**Phosphorylation changes in human Jurkat T cells after 6 hours of activation (1 to 258 of 1552)**

Jurkat T-leukemia cells were activated for 6 hours and compared with unstimulated cells by label-free quantification of enriched phosphopeptides. Hours after T-cell receptor stimulation, signalling shifts towards transcription, translation and preparation for cell-cycle progression.

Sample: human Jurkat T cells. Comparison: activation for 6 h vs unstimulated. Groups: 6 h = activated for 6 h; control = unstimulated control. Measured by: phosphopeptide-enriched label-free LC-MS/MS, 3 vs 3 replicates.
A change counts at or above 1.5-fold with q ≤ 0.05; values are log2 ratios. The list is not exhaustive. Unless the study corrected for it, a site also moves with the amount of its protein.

Of 5062 phosphorylation sites tested, 806 were higher and 746 lower in “6 h” than in “control”.

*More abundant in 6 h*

| gene | residue | accession | description | log2 fold change | replicates agreeing | q |
| --- | --- | --- | --- | --- | --- | --- |
| ZNF800 | S595 | Q2TB10 | Zinc finger protein 800 | +5.0 | 3/3 | 0.004 |
| SRRM1 | S675 | Q8IYB3 | Serine/arginine repetitive matrix protein 1 | +4.5 | 3/3 | 0.0003 |
| TPX2 | S186 | Q9ULW0 | Targeting protein for Xklp2 | +4.0 | 3/3 | 0.001 |
| CAP1 | S308 | Q01518 | Adenylyl cyclase-associated protein 1 | +3.6 | 3/3 | 0.0003 |
| CCDC86 | S217 | Q9H6F5 | Coiled-coil domain-containing protein 86 | +3.6 | 3/3 | 0.003 |
| NAB2 | S159 | Q15742 | NGFI-A-binding protein 2 | +3.5 | 3/3 | 0.002 |
| SRSF7 | S231 and/or S233 | Q16629 | Serine/arginine-rich splicing factor 7 | +3.5 | 3/3 | 0.0003 |
| ZC3H13 | S1279 | Q5T200 | Zinc finger CCCH domain-containing protein 13 | +3.5 | 3/3 | 0.002 |
| SRSF5 | S229 | Q13243 | Serine/arginine-rich splicing factor 5 | +3.5 | 3/3 | 0.003 |
| EVL | S354 | Q9UI08 | Ena/VASP-like protein | +3.4 | 3/3 | 0.004 |
| IFI16 | S153 | Q16666 | Gamma-interferon-inducible protein 16 | +3.4 | 3/3 | 0.0002 |
| RPLP2 | S105 | P05387 | Large ribosomal subunit protein P2 | +3.3 | 3/3 | 0.0006 |
| NAB2 | S162 | Q15742 | NGFI-A-binding protein 2 | +3.3 | 3/3 | 0.002 |
| RBMX | S88 | P38159 | RNA-binding motif protein, X chromosome | +3.2 | 3/3 | 0.0003 |
| MFAP1 | S52 and/or S53 | P55081 | Microfibrillar-associated protein 1 | +3.2 | 3/3 | 0.0005 |
| TRA2A | S98 and/or S100 | Q13595 | Transformer-2 protein homolog alpha | +3.2 | 3/3 | 0.0006 |
| SPN | S355 | P16150 | Leukosialin | +3.2 | 3/3 | 0.0005 |
| LMNB1 | T20 | P20700 | Lamin-B1 | +3.1 | 3/3 | 0.03 |
| SMARCA5 | S66 | O60264 | SWI/SNF-related matrix-associated actin-dependent regulator of chromatin subfamily A member 5 | +3.1 | 3/3 | 0.001 |
| NAB2 | S171 | Q15742 | NGFI-A-binding protein 2 | +3.1 | 3/3 | 0.01 |
| RB1 | S612 | P06400 | Retinoblastoma-associated protein | +3.1 | 2/2 | 0.003 |
| HDGFL2 | S454 | Q7Z4V5 | Hepatoma-derived growth factor-related protein 2 | +3.1 | 3/3 | 0.003 |
| HMGA1 | S44 | P17096 | High mobility group protein HMG-I/HMG-Y | +3.0 | 3/3 | 0.0002 |
| KMT2A | S351 | Q03164 | Histone-lysine N-methyltransferase 2A | +3.0 | 2/2 | 0.03 |
| SRSF5 | S233 | Q13243 | Serine/arginine-rich splicing factor 5 | +3.0 | 3/3 | 0.0004 |
| STIM1 | S519 | Q13586 | Stromal interaction molecule 1 | +3.0 | 3/3 | 0.003 |
| NOP56 | S563 | O00567 | Nucleolar protein 56 | +3.0 | 3/3 | 0.02 |
| PHF2 | S899 | O75151 | Lysine-specific demethylase PHF2 | +3.0 | 3/3 | 0.001 |
| HDAC1 | S393 | Q13547 | Histone deacetylase 1 | +2.9 | 3/3 | 0.003 |
| PNN | S690 | Q9H307 | Pinin | +2.9 | 3/3 | 0.02 |
| CEP55 | S428 | Q53EZ4 | Centrosomal protein of 55 kDa | +2.9 | 3/3 | 0.0003 |
| ARHGEF1 | S863 | Q92888 | Rho guanine nucleotide exchange factor 1 | +2.9 | 3/3 | 0.0002 |
| SRRM2 | S1462 and/or S1463 | Q9UQ35 | Serine/arginine repetitive matrix protein 2 | +2.9 | 2/2 | 0.0007 |
| SPN | S291 | P16150 | Leukosialin | +2.9 | 3/3 | 0.0002 |
| TRIM28 | S473 | Q13263 | Transcription intermediary factor 1-beta | +2.9 | 3/3 | 0.0008 |
| POLR1F | S316 | Q3B726 | DNA-directed RNA polymerase I subunit RPA43 | +2.9 | 3/3 | 0.008 |
| TP53BP1 | S1094 and/or S1101 | Q12888 | TP53-binding protein 1 | +2.9 | 3/3 | 0.0003 |
| RCSD1 | S284 | Q6JBY9 | CapZ-interacting protein | +2.8 | 3/3 | 0.003 |
| SRRM2 | S506 | Q9UQ35 | Serine/arginine repetitive matrix protein 2 | +2.8 | 2/2 | 0.0007 |
| MDC1 | S504 | Q14676 | Mediator of DNA damage checkpoint protein 1 | +2.8 | 3/3 | 0.002 |
| SRSF5 | S231 | Q13243 | Serine/arginine-rich splicing factor 5 | +2.7 | 3/3 | 0.0005 |
| ARID1A | S363 | O14497 | AT-rich interactive domain-containing protein 1A | +2.7 | 3/3 | 0.008 |
| SNW1 | S232 | Q13573 | SNW domain-containing protein 1 | +2.7 | 3/3 | 0.0008 |
| SMG6 | S484 | Q86US8 | Telomerase-binding protein EST1A | +2.7 | 3/3 | 0.0007 |
| EIF5B | S135 | O60841 | Eukaryotic translation initiation factor 5B | +2.7 | 3/3 | 0.0003 |
| EIF5B | S137 | O60841 | Eukaryotic translation initiation factor 5B | +2.7 | 3/3 | 0.0003 |
| MAP1A | S526 and/or S527 | P78559 | Microtubule-associated protein 1A | +2.7 | 3/3 | 0.0004 |
| SPTBN1 | S2138 | Q01082 | Spectrin beta chain, non-erythrocytic 1 | +2.7 | 3/3 | 0.04 |
| H2AX | S140 | P16104 | Histone H2AX | +2.6 | 3/3 | 0.0004 |
| HP1BP3 | S465 | Q5SSJ5 | Heterochromatin protein 1-binding protein 3 | +2.6 | 3/3 | 0.004 |
| CHD4 | S1535 | Q14839 | Chromodomain-helicase-DNA-binding protein 4 | +2.6 | 3/3 | 0.003 |
| EIF5B | Y134 | O60841 | Eukaryotic translation initiation factor 5B | +2.6 | 2/2 | 0.0005 |
| NUP188 | S1717 | Q5SRE5 | Nucleoporin NUP188 | +2.6 | 3/3 | 0.0008 |
| BABAM1 | S8 | Q9NWV8 | BRISC and BRCA1-A complex member 1 | +2.6 | 3/3 | 0.0007 |
| SNW1 | S224 | Q13573 | SNW domain-containing protein 1 | +2.6 | 3/3 | 0.0005 |
| NOLC1 | S698 | Q14978 | Nucleolar and coiled-body phosphoprotein 1 | +2.6 | 3/3 | 0.0006 |
| PRPF40A | S938 | O75400 | Pre-mRNA-processing factor 40 homolog A | +2.6 | 3/3 | 0.005 |
| SIN3A | S832 | Q96ST3 | Paired amphipathic helix protein Sin3a | +2.5 | 3/3 | 0.0005 |
| NCAPH2 | S282 | Q6IBW4 | Condensin-2 complex subunit H2 | +2.5 | 2/2 | 0.01 |
| NOLC1 | S622 | Q14978 | Nucleolar and coiled-body phosphoprotein 1 | +2.5 | 3/3 | 0.04 |
| RPRD2 | S374 | Q5VT52 | Regulation of nuclear pre-mRNA domain-containing protein 2 | +2.5 | 3/3 | 0.0007 |
| NCBP1 | S22 | Q09161 | Nuclear cap-binding protein subunit 1 | +2.5 | 3/3 | 0.0003 |
| PRP4K | S93 | Q13523 | Serine/threonine-protein kinase PRP4 homolog | +2.5 | 3/3 | 0.0006 |
| PALLD | S893 | Q8WX93 | Palladin | +2.5 | 3/3 | 0.0004 |
| SLTM | S551 | Q9NWH9 | SAFB-like transcription modulator | +2.5 | 2/2 | 0.002 |
| RPL29 | S158 | P47914 | Large ribosomal subunit protein eL29 | +2.5 | 3/3 | 0.0008 |
| MTA1 | S522 | Q13330 | Metastasis-associated protein MTA1 | +2.5 | 3/3 | 0.0004 |
| NOL8 | S365 | Q76FK4 | Nucleolar protein 8 | +2.5 | 3/3 | 0.0003 |
| SENP3 | S169 | Q9H4L4 | Sentrin-specific protease 3 | +2.5 | 3/3 | 0.0004 |
| SF3B1 | S129 | O75533 | Splicing factor 3B subunit 1 | +2.4 | 2/2 | 0.001 |
| ZC3HC1 | T352 | Q86WB0 | Zinc finger C3HC-type protein 1 | +2.4 | 3/3 | 0.02 |
| PCBP2 | S173 | Q15366 | Poly(rC)-binding protein 2 | +2.4 | 3/3 | 0.0005 |
| SLTM | S1002 | Q9NWH9 | SAFB-like transcription modulator | +2.4 | 3/3 | 0.006 |
| PWP1 | S50 | Q13610 | Periodic tryptophan protein 1 homolog | +2.4 | 2/2 | 0.0006 |
| CLN6 | S31 | Q9NWW5 | Ceroid-lipofuscinosis neuronal protein 6 | +2.4 | 3/3 | 0.001 |
| ATXN2L | S449 | Q8WWM7 | Ataxin-2-like protein | +2.4 | 3/3 | 0.003 |
| TFIP11 | S210 | Q9UBB9 | Tuftelin-interacting protein 11 | +2.3 | 2/2 | 0.007 |
| RPP30 | S251 | P78346 | Ribonuclease P protein subunit p30 | +2.3 | 3/3 | 0.001 |
| MYBBP1A | S11 | Q9BQG0 | Myb-binding protein 1A | +2.3 | 3/3 | 0.004 |
| HLA-A | S343 | P04439 | HLA class I histocompatibility antigen, A alpha chain | +2.3 | 2/2 | 0.003 |
| SMARCAD1 | S124 and/or S127 | Q9H4L7 | SWI/SNF-related matrix-associated actin-dependent regulator of chromatin subfamily A containing DEAD/H box 1 | +2.3 | 3/3 | 0.0009 |
| ILF3 | S382 | Q12906 | Interleukin enhancer-binding factor 3 | +2.3 | 3/3 | 0.002 |
| ATRX | S731 | P46100 | Transcriptional regulator ATRX | +2.3 | 2/2 | 0.002 |
| LSM14A | S192 | Q8ND56 | Protein LSM14 homolog A | +2.3 | 3/3 | 0.0008 |
| MORC2 | S739 | Q9Y6X9 | ATPase MORC2 | +2.3 | 3/3 | 0.001 |
| HNRNPF | S104 | P52597 | Heterogeneous nuclear ribonucleoprotein F | +2.3 | 3/3 | 0.0008 |
| IGF2R | S2479 | P11717 | Cation-independent mannose-6-phosphate receptor | +2.3 | 3/3 | 0.0003 |
| ARPC1B | S310 | O15143 | Actin-related protein 2/3 complex subunit 1B | +2.3 | 2/2 | 0.006 |
| SMG6 | T479 | Q86US8 | Telomerase-binding protein EST1A | +2.3 | 3/3 | 0.001 |
| HNRNPK | S284 | P61978 | Heterogeneous nuclear ribonucleoprotein K | +2.3 | 3/3 | 0.002 |
| SUZ12 | S546 | Q15022 | Polycomb protein SUZ12 | +2.3 | 3/3 | 0.001 |
| PRP4K | S144 | Q13523 | Serine/threonine-protein kinase PRP4 homolog | +2.3 | 3/3 | 0.002 |
| PRP4K | S142 | Q13523 | Serine/threonine-protein kinase PRP4 homolog | +2.3 | 3/3 | 0.002 |
| SLC16A1 | S213 | P53985 | Monocarboxylate transporter 1 | +2.3 | 3/3 | 0.0005 |
| FASN | T2204 | P49327 | Fatty acid synthase | +2.3 | 3/3 | 0.0008 |
| RAD23B | S160 | P54727 | UV excision repair protein RAD23 homolog B | +2.3 | 3/3 | 0.0006 |
| SKA3 | S110 | Q8IX90 | Spindle and kinetochore-associated protein 3 | +2.3 | 3/3 | 0.002 |
| EPB41 | S149 | P11171 | Protein 4.1 | +2.3 | 3/3 | 0.004 |
| DYNC1LI1 | S510 | Q9Y6G9 | Cytoplasmic dynein 1 light intermediate chain 1 | +2.3 | 3/3 | 0.001 |
| BAZ1A | T731 | Q9NRL2 | Bromodomain adjacent to zinc finger domain protein 1A | +2.2 | 3/3 | 0.003 |
| REEP4 | S152 | Q9H6H4 | Receptor expression-enhancing protein 4 | +2.2 | 3/3 | 0.0005 |
| STK26 | S4 | Q9P289 | Serine/threonine-protein kinase 26 | +2.2 | 2/2 | 0.002 |
| HMGN1 | S7 | P05114 | Non-histone chromosomal protein HMG-14 | +2.2 | 2/2 | 0.003 |
| SYMPK | T193 and/or S195 | Q92797 | Symplekin | +2.2 | 3/3 | 0.002 |
| ZYX | S344 | Q15942 | Zyxin | +2.2 | 3/3 | 0.0004 |
| LIG3 | S913 | P49916 | DNA ligase 3 | +2.2 | 2/2 | 0.006 |
| SRRM2 | S1132 | Q9UQ35 | Serine/arginine repetitive matrix protein 2 | +2.2 | 3/3 | 0.0005 |
| DYNC1LI1 | T513 | Q9Y6G9 | Cytoplasmic dynein 1 light intermediate chain 1 | +2.2 | 3/3 | 0.0005 |
| SLTM | S553 | Q9NWH9 | SAFB-like transcription modulator | +2.2 | 3/3 | 0.0004 |
| HUWE1 | S1903 | Q7Z6Z7 | E3 ubiquitin-protein ligase HUWE1 | +2.2 | 3/3 | 0.0007 |
| RCSD1 | S268 | Q6JBY9 | CapZ-interacting protein | +2.2 | 3/3 | 0.0005 |
| TOMM70 | S91 | O94826 | Mitochondrial import receptor subunit TOM70 | +2.2 | 3/3 | 0.001 |
| PHF3 | S1133 | Q92576 | PHD finger protein 3 | +2.2 | 3/3 | 0.001 |
| STMN1 | S25 | P16949 | Stathmin | +2.2 | 3/3 | 0.0002 |
| PER1 | S815 | O15534 | Period circadian protein homolog 1 | +2.1 | 3/3 | 0.001 |
| RB1 | T826 | P06400 | Retinoblastoma-associated protein | +2.1 | 3/3 | 0.0003 |
| PRP4K | S87 | Q13523 | Serine/threonine-protein kinase PRP4 homolog | +2.1 | 3/3 | 0.0006 |
| SAC3D1 | S402 | A6NKF1 | SAC3 domain-containing protein 1 | +2.1 | 3/3 | 0.005 |
| ARHGEF6 | S640 | Q15052 | Rho guanine nucleotide exchange factor 6 | +2.1 | 3/3 | 0.0007 |
| ATXN2L | S111 | Q8WWM7 | Ataxin-2-like protein | +2.1 | 3/3 | 0.0008 |
| HNRNPM | S575 | P52272 | Heterogeneous nuclear ribonucleoprotein M | +2.1 | 3/3 | 0.003 |
| HMGA1 | S103 | P17096 | High mobility group protein HMG-I/HMG-Y | +2.1 | 3/3 | 0.04 |
| HMGA1 | S102 | P17096 | High mobility group protein HMG-I/HMG-Y | +2.1 | 3/3 | 0.002 |
| SRRM2 | S2272 | Q9UQ35 | Serine/arginine repetitive matrix protein 2 | +2.1 | 3/3 | 0.0009 |
| FRYL | S1978 | O94915 | Protein furry homolog-like | +2.0 | 2/2 | 0.006 |
| ANKS1A | S620 | Q92625 | Ankyrin repeat and SAM domain-containing protein 1A | +2.0 | 3/3 | 0.003 |
| PDS5B | S1166 | Q9NTI5 | Sister chromatid cohesion protein PDS5 homolog B | +2.0 | 3/3 | 0.001 |
| SKA3 | S119 | Q8IX90 | Spindle and kinetochore-associated protein 3 | +2.0 | 3/3 | 0.006 |
| FOXO3 | S7 and/or S12 | O43524 | Forkhead box protein O3 | +2.0 | 3/3 | 0.001 |

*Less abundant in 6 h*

| gene | site | accession | protein | log2 fold change | replicates agreeing | q |
| --- | --- | --- | --- | --- | --- | --- |
| SRRM2 | T627 | Q9UQ35 | Serine/arginine repetitive matrix protein 2 | -7.7 | 3/3 | 0.0007 |
| EEF2 | T59 | P13639 | Elongation factor 2 | -5.1 | 3/3 | 0.0002 |
| MCM4 | T7 | P33991 | DNA replication licensing factor MCM4 | -4.0 | 3/3 | 0.01 |
| SPTBN1 | T2187 | Q01082 | Spectrin beta chain, non-erythrocytic 1 | -3.2 | 2/2 | 0.0006 |
| GRK5 | S484 | P34947 | G protein-coupled receptor kinase 5 | -3.0 | 3/3 | 0.0005 |
| RASAL3 | S224 | Q86YV0 | RAS protein activator like-3 | -3.0 | 2/2 | 0.01 |
| SPTBN1 | T2328 | Q01082 | Spectrin beta chain, non-erythrocytic 1 | -2.8 | 3/3 | 0.0002 |
| PNN | S347 | Q9H307 | Pinin | -2.6 | 3/3 | 0.0004 |
| DOCK2 | S1784 | Q92608 | Dedicator of cytokinesis protein 2 | -2.6 | 2/2 | 0.0008 |
| SRSF5 | S253 | Q13243 | Serine/arginine-rich splicing factor 5 | -2.4 | 3/3 | 0.002 |
| DOCK7 | S900 | Q96N67 | Dedicator of cytokinesis protein 7 | -2.3 | 3/3 | 0.01 |
| ZC3H13 | S1017 | Q5T200 | Zinc finger CCCH domain-containing protein 13 | -2.2 | 3/3 | 0.002 |
| MED12 | S698 | Q93074 | Mediator of RNA polymerase II transcription subunit 12 | -2.2 | 2/2 | 0.005 |
| GBF1 | T1338 | Q92538 | Golgi-specific brefeldin A-resistance guanine nucleotide exchange factor 1 | -2.2 | 3/3 | 0.0004 |
| PPP1R12A | T696 | O14974 | Protein phosphatase 1 regulatory subunit 12A | -2.2 | 3/3 | 0.0008 |
| PARD3 | S174 | Q8TEW0 | Partitioning defective 3 homolog | -2.2 | 3/3 | 0.0005 |
| PRKCQ | S676 | Q04759 | Protein kinase C theta type | -2.2 | 3/3 | 0.0007 |
| HSP90AB1 | S226 | P08238 | Heat shock protein HSP 90-beta | -2.2 | 3/3 | 0.002 |
| EMD | S60 | P50402 | Emerin | -2.1 | 2/2 | 0.004 |
| HSF1 | S121 | Q00613 | Heat shock factor protein 1 | -2.1 | 3/3 | 0.0007 |
| SYNRG | T1100 | Q9UMZ2 | Synergin gamma | -2.1 | 3/3 | 0.0008 |
| HNRNPA3 | S116 | P51991 | Heterogeneous nuclear ribonucleoprotein A3 | -2.1 | 3/3 | 0.0009 |
| NEK9 | T333 | Q8TD19 | Serine/threonine-protein kinase Nek9 | -2.1 | 2/2 | 0.004 |
| HSP90AA1 | S231 | P07900 | Heat shock protein HSP 90-alpha | -2.1 | 3/3 | 0.0007 |
| PPHLN1 | S172 | Q8NEY8 | Periphilin-1 | -2.1 | 2/2 | 0.03 |
| ASF1B | T179 | Q9NVP2 | Histone chaperone ASF1B | -2.1 | 2/2 | 0.002 |
| SRRM2 | T2599 | Q9UQ35 | Serine/arginine repetitive matrix protein 2 | -2.1 | 3/3 | 0.001 |
| DPYSL2 | S518 | Q16555 | Dihydropyrimidinase-related protein 2 | -2.1 | 2/2 | 0.006 |
| ELOA | S267 | Q14241 | Elongin-A | -2.1 | 2/2 | 0.005 |
| SAP30BP | S52 | Q9UHR5 | SAP30-binding protein | -2.0 | 3/3 | 0.0005 |
| JPT2 | S69 | Q9H910 | Jupiter microtubule associated homolog 2 | -2.0 | 3/3 | 0.004 |
| ACAP2 | S584 | Q15057 | Arf-GAP with coiled-coil, ANK repeat and PH domain-containing protein 2 | -2.0 | 2/2 | 0.0009 |
| PAK2 | S141 | Q13177 | Serine/threonine-protein kinase PAK 2 | -2.0 | 3/3 | 0.001 |
| VPS50 | S559 | Q96JG6 | Syndetin | -2.0 | 3/3 | 0.002 |
| RAP1GAP2 | S613 | Q684P5 | Rap1 GTPase-activating protein 2 | -2.0 | 2/2 | 0.002 |
| SNRNP70 | S268 | P08621 | U1 small nuclear ribonucleoprotein 70 kDa | -2.0 | 3/3 | 0.03 |
| PRR35 | S342 | P0CG20 | Proline-rich protein 35 | -2.0 | 3/3 | 0.001 |
| ZDHHC5 | S398 | Q9C0B5 | Palmitoyltransferase ZDHHC5 | -2.0 | 3/3 | 0.003 |
| SRSF4 | S112 | Q08170 | Serine/arginine-rich splicing factor 4 | -1.9 | 3/3 | 0.001 |
| YBX1 | S165 | P67809 | Y-box-binding protein 1 | -1.9 | 2/2 | 0.01 |
| EPB41 | S92 | P11171 | Protein 4.1 | -1.9 | 2/2 | 0.001 |
| SLC1A5 | S503 | Q15758 | Neutral amino acid transporter B(0) | -1.9 | 2/2 | 0.002 |
| MAP1A | S1326 | P78559 | Microtubule-associated protein 1A | -1.9 | 2/2 | 0.001 |
| STK10 | T185 | O94804 | Serine/threonine-protein kinase 10 | -1.9 | 3/3 | 0.002 |
| FMNL1 | S184 | O95466 | Formin-like protein 1 | -1.9 | 3/3 | 0.002 |
| ANKS1A | S647 | Q92625 | Ankyrin repeat and SAM domain-containing protein 1A | -1.9 | 3/3 | 0.0004 |
| SRSF5 | S120 | Q13243 | Serine/arginine-rich splicing factor 5 | -1.9 | 3/3 | 0.001 |
| PNISR | S726 | Q8TF01 | Arginine/serine-rich protein PNISR | -1.9 | 3/3 | 0.0009 |
| NAA10 | S182 | P41227 | N-alpha-acetyltransferase 10 | -1.9 | 3/3 | 0.0008 |
| MAP4K5 | S335 | Q9Y4K4 | Mitogen-activated protein kinase kinase kinase kinase 5 | -1.9 | 2/2 | 0.003 |
| DOCK10 | T1440 | Q96BY6 | Dedicator of cytokinesis protein 10 | -1.9 | 3/3 | 0.0004 |
| ACIN1 | S490 | Q9UKV3 | Apoptotic chromatin condensation inducer in the nucleus | -1.8 | 3/3 | 0.0004 |
| CHAF1A | S141 | Q13111 | Chromatin assembly factor 1 subunit A | -1.8 | 3/3 | 0.001 |
| SRRM1 | S290 and/or S292 | Q8IYB3 | Serine/arginine repetitive matrix protein 1 | -1.8 | 3/3 | 0.003 |
| PGAM1 | S14 | P18669 | Phosphoglycerate mutase 1 | -1.8 | 3/3 | 0.0008 |
| RASAL3 | S231 | Q86YV0 | RAS protein activator like-3 | -1.8 | 3/3 | 0.004 |
| TMPO | S156 | P42167 | Lamina-associated polypeptide 2, isoforms beta/gamma | -1.8 | 3/3 | 0.003 |
| USP42 | S1263 | Q9H9J4 | Ubiquitin carboxyl-terminal hydrolase 42 | -1.8 | 3/3 | 0.0007 |
| THRAP3 | S939 | Q9Y2W1 | Thyroid hormone receptor-associated protein 3 | -1.8 | 3/3 | 0.0009 |
| HDGF | S133 | P51858 | Hepatoma-derived growth factor | -1.7 | 3/3 | 0.003 |
| HMBOX1 | S170 | Q6NT76 | Homeobox-containing protein 1 | -1.7 | 2/2 | 0.02 |
| HTATSF1 | S702 | O43719 | 17S U2 SnRNP complex component HTATSF1 | -1.7 | 3/3 | 0.0007 |
| MAP1A | T2631 | P78559 | Microtubule-associated protein 1A | -1.7 | 3/3 | 0.002 |
| RRAGC | S15 | Q9HB90 | Ras-related GTP-binding protein C | -1.7 | 3/3 | 0.02 |
| PTPRCAP | S99 | Q14761 | Protein tyrosine phosphatase receptor type C-associated protein | -1.7 | 3/3 | 0.0004 |
| EIF3A | S882 | Q14152 | Eukaryotic translation initiation factor 3 subunit A | -1.7 | 2/2 | 0.007 |
| FNBP1 | S299 | Q96RU3 | Formin-binding protein 1 | -1.7 | 3/3 | 0.001 |
| RIOK2 | S350 | Q9BVS4 | Serine/threonine-protein kinase RIO2 | -1.7 | 3/3 | 0.004 |
| SLC38A1 | S49 | Q9H2H9 | Sodium-coupled neutral amino acid symporter 1 | -1.7 | 3/3 | 0.0009 |
| EEF1D | S162 | P29692 | Elongation factor 1-delta | -1.7 | 3/3 | 0.0004 |
| ACIN1 | S898 | Q9UKV3 | Apoptotic chromatin condensation inducer in the nucleus | -1.7 | 3/3 | 0.003 |
| CLIP1 | S195 | P30622 | CAP-Gly domain-containing linker protein 1 | -1.7 | 3/3 | 0.002 |
| FYB1 | S235 | O15117 | FYN-binding protein 1 | -1.6 | 3/3 | 0.01 |
| CEP170 | S356 and/or S359 | Q5SW79 | Centrosomal protein of 170 kDa | -1.6 | 3/3 | 0.0009 |
| DENR | S73 | O43583 | Density-regulated protein | -1.6 | 3/3 | 0.002 |
| FXR1 | S423 | P51114 | RNA-binding protein FXR1 | -1.6 | 3/3 | 0.001 |
| WDR44 | S262 | Q5JSH3 | WD repeat-containing protein 44 | -1.6 | 2/2 | 0.003 |
| SEC31A | S799 | O94979 | Protein transport protein Sec31A | -1.6 | 3/3 | 0.004 |
| JPT1 | S92 | Q9UK76 | Jupiter microtubule associated homolog 1 | -1.6 | 3/3 | 0.002 |
| CARMIL2 | S1268 | Q6F5E8 | Capping protein, Arp2/3 and myosin-I linker protein 2 | -1.6 | 3/3 | 0.0008 |
| RASAL3 | S228 | Q86YV0 | RAS protein activator like-3 | -1.6 | 3/3 | 0.0006 |
| SLC1A4 | S521 | P43007 | Neutral amino acid transporter A | -1.6 | 3/3 | 0.003 |
| GPATCH2 | S284 | Q9NW75 | G patch domain-containing protein 2 | -1.6 | 3/3 | 0.004 |
| CLASP2 | S313 | O75122 | CLIP-associating protein 2 | -1.6 | 2/2 | 0.005 |
| ZC3H13 | S1014 | Q5T200 | Zinc finger CCCH domain-containing protein 13 | -1.6 | 3/3 | 0.003 |
| SRRM2 | S1818 | Q9UQ35 | Serine/arginine repetitive matrix protein 2 | -1.6 | 3/3 | 0.05 |
| CHAF1A | S203 | Q13111 | Chromatin assembly factor 1 subunit A | -1.6 | 3/3 | 0.05 |
| HNRNPD | S83 | Q14103 | Heterogeneous nuclear ribonucleoprotein D0 | -1.6 | 3/3 | 0.007 |
| AKAP11 | S1337 | Q9UKA4 | A-kinase anchor protein 11 | -1.6 | 2/2 | 0.002 |
| MTOR | S1261 | P42345 | Serine/threonine-protein kinase mTOR | -1.6 | 3/3 | 0.005 |
| NOLC1 | S563 | Q14978 | Nucleolar and coiled-body phosphoprotein 1 | -1.6 | 3/3 | 0.01 |
| YBX1 | S174 | P67809 | Y-box-binding protein 1 | -1.6 | 3/3 | 0.004 |
| KLC1 | S524 | Q07866 | Kinesin light chain 1 | -1.6 | 3/3 | 0.005 |
| NFX1 | S150 | Q12986 | Transcriptional repressor NF-X1 | -1.6 | 3/3 | 0.001 |
| ARFIP1 | S39 | P53367 | Arfaptin-1 | -1.6 | 3/3 | 0.002 |
| REPS1 | S170 | Q96D71 | RalBP1-associated Eps domain-containing protein 1 | -1.6 | 3/3 | 0.0005 |
| HNRNPM | S432 | P52272 | Heterogeneous nuclear ribonucleoprotein M | -1.6 | 3/3 | 0.0008 |
| SRRM2 | S1822 | Q9UQ35 | Serine/arginine repetitive matrix protein 2 | -1.6 | 3/3 | 0.05 |
| HIRIP3 | S289 and/or S291 | Q9BW71 | HIRA-interacting protein 3 | -1.5 | 2/2 | 0.004 |
| AAK1 | S637 | Q2M2I8 | AP2-associated protein kinase 1 | -1.5 | 3/3 | 0.0008 |
| RBM14 | S620 | Q96PK6 | RNA-binding protein 14 | -1.5 | 2/2 | 0.003 |
| NOTCH4 | S125 and/or S128 | Q99466 | Neurogenic locus notch homolog protein 4 | -1.5 | 3/3 | 0.02 |
| SRFBP1 | S264 | Q8NEF9 | Serum response factor-binding protein 1 | -1.5 | 2/2 | 0.002 |
| API5 | S464 | Q9BZZ5 | Apoptosis inhibitor 5 | -1.5 | 3/3 | 0.02 |
| EXOC4 | S226 | Q96A65 | Exocyst complex component 4 | -1.5 | 3/3 | 0.0007 |
| SPN | T341 | P16150 | Leukosialin | -1.5 | 3/3 | 0.001 |
| THAP4 | T154 | Q8WY91 | Peroxynitrite isomerase THAP4 | -1.5 | 3/3 | 0.002 |
| SEPTIN2 | S218 | Q15019 | Septin-2 | -1.5 | 3/3 | 0.0008 |
| IWS1 | S93 and/or S95 | Q96ST2 | Protein IWS1 homolog | -1.5 | 3/3 | 0.002 |
| PSMF1 | S153 | Q92530 | Proteasome inhibitor PI31 subunit | -1.5 | 2/2 | 0.03 |
| HDGF | S132 | P51858 | Hepatoma-derived growth factor | -1.5 | 3/3 | 0.004 |
| LIG1 | T233 | P18858 | DNA ligase 1 | -1.5 | 2/2 | 0.004 |
| SMARCA4 | S1382 | P51532 | SWI/SNF-related matrix-associated actin-dependent regulator of chromatin subfamily A member 4 | -1.5 | 3/3 | 0.0007 |
| TOP2B | S1466 | Q02880 | DNA topoisomerase 2-beta | -1.5 | 3/3 | 0.002 |
| CAD | S1859 | P27708 | Multifunctional protein CAD | -1.5 | 3/3 | 0.0005 |
| SLK | S779 | Q9H2G2 | STE20-like serine/threonine-protein kinase | -1.5 | 2/2 | 0.002 |
| TP53BP1 | S294 | Q12888 | TP53-binding protein 1 | -1.5 | 2/2 | 0.002 |
| PLCG1 | S1263 | P19174 | 1-phosphatidylinositol 4,5-bisphosphate phosphodiesterase gamma-1 | -1.5 | 3/3 | 0.001 |
| VIM | S39 | P08670 | Vimentin | -1.5 | 2/2 | 0.01 |
| SRRM2 | S2449 | Q9UQ35 | Serine/arginine repetitive matrix protein 2 | -1.5 | 3/3 | 0.0005 |
| NASP | S726 | P49321 | Nuclear autoantigenic sperm protein | -1.5 | 3/3 | 0.002 |
| KMT2D | S654 | O14686 | Histone-lysine N-methyltransferase 2D | -1.5 | 3/3 | 0.006 |
| INTS13 | S626 | Q9NVM9 | Integrator complex subunit 13 | -1.5 | 2/2 | 0.003 |
| SEPTIN1 | S211 | Q8WYJ6 | Septin-1 | -1.5 | 3/3 | 0.002 |
| WDR44 | S403 | Q5JSH3 | WD repeat-containing protein 44 | -1.5 | 3/3 | 0.004 |
| SEC22B | S168 | O75396 | Vesicle-trafficking protein SEC22b | -1.5 | 3/3 | 0.002 |
| PHF2 | S681 | O75151 | Lysine-specific demethylase PHF2 | -1.5 | 3/3 | 0.002 |
| ZC3H18 | S842 | Q86VM9 | Zinc finger CCCH domain-containing protein 18 | -1.5 | 3/3 | 0.01 |
| NAA10 | S186 | P41227 | N-alpha-acetyltransferase 10 | -1.4 | 3/3 | 0.02 |

Elongation factor 2 T59, next to the T56 site by which eEF2 kinase inhibits translation elongation, falls sharply. The retinoblastoma protein gains phosphorylation at S612 and T826, sites used by cyclin-dependent kinases. Sites on several serine/arginine-rich splicing factors (SRSF5, SRSF7) rise, though SRSF5 S253 falls, and three sites on the EGR1 co-repressor NAB2 rise.